Title: Tuftelin (Tuft1) in Mus musculus [O08970]

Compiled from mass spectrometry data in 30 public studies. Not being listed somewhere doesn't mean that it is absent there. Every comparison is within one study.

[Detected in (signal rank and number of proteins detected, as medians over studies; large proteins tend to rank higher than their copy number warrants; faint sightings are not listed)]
- paw skin — no. 1200 of 6900 (2 studies)
- saliva — no. 970 of 2700 (1 study)
- Hepa 1-6 cells — no. 2400 of 7800 (1 study)
- morula — no. 1600 of 3300 (1 study)
- podocytes — no. 2500 of 7400 (1 study)
- pancreatic cancer cells — no. 2700 of 7100 (1 study)
- back skin — no. 2000 of 3600 (1 study)
- lung adenocarcinoma cells — no. 2800 of 5500 (1 study)
- gastruloids — no. 2800 of 5000 (1 study)
- stomach — no. 3700 of 7700 (2 studies, 2700 to 4700)
- small cell lung cancer cells — no. 3300 of 5700 (1 study)
- blastocyst — no. 3100 of 5200 (2 studies, 2800 to 3500)
- large intestine — no. 4000 of 7300 (1 study)
- colon epithelial cells — no. 4200 of 6800 (3 studies, 2800 to 4200)
- astrocytes — no. 4200 of 6200 (1 study)
- kidney glomerulus — no. 5300 of 8800 (1 study)
- MIN6 cells — no. 5500 of 8300 (1 study)

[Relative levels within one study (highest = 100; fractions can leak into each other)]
- stomach 100, kidney 63, small intestine 61, large intestine 55, down to lung 34
- paw skin 100

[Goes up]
- single pre-implantation mouse embryos | L-carnitine vs none, both under mTOR inhibitor for 2 days | 1.6× (n=5)
- mouse embryonic fibroblasts and early iPSC colonies during reprogramming with Yamanaka factors | day 3 vs day 0 of reprogramming, wild-type | quantified only in WT day 3 (n=3)
- primary hepatocytes isolated from mouse liver, cultured | Lrrc58 siRNA B vs scramble siRNA | 1.4× (n=5)
- pancreas of mice | cerulein-induced acute pancreatitis vs sham | 1.8× (n=6)
- primary hepatocytes isolated from liver of adult male C57BL/6NTac mice and 2D-cultured vs liver of adult male C57BL/6NTac mice | 24 h 2D culture of primary hepatocytes vs whole liver | 3.6× (n=8)

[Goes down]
- single pre-implantation mouse embryos | FOXO inhibitor vs none, both under mTOR inhibitor for 5 days | 1.6× (n=4)
- membrane fraction of bone marrow cells from INR leukemic mice cultured ex vivo | methyl beta-cyclodextrin (6 h) vs vehicle | 1.5× (n=3)
- EpCAM+ colonic epithelial cells sorted from distal colon of C57BL/6 mice | wild-type C. rodentium-attached cells (6 dpi) vs uninfected | 1.8× (n=3)
- EpCAM+ colonic epithelial cells sorted from distal colon of C57BL/6 mice | CRM12 C. rodentium-attached cells (6 dpi) vs uninfected | 1.7× (n=3)
- mouse embryonic fibroblasts and early iPSC colonies during reprogramming with Yamanaka factors | CYLD-deficient vs wild-type, day 4 of reprogramming | 1.6× (n=3)
- mouse Hepa1-6 hepatoma cells | 6-AN/Cys@ZIF-8 (24 h) vs untreated | 1.7× (n=4)
- skin of mice | skin incision vs sham | 1.6× (n=3)

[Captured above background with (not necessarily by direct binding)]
- TurboID streptavidin pull-downs from mouse embryonic fibroblast cells | TurboID pull-down vs general negative control | 3.3× (n=5)
- anti-E2f4 and control IgG immunoprecipitates from mouse p19/Nras cells | E2f4 antibody pull-down vs control IgG pull-down, in Trim33 wild-type cells | quantified only in WT E2f4 IP (n=3)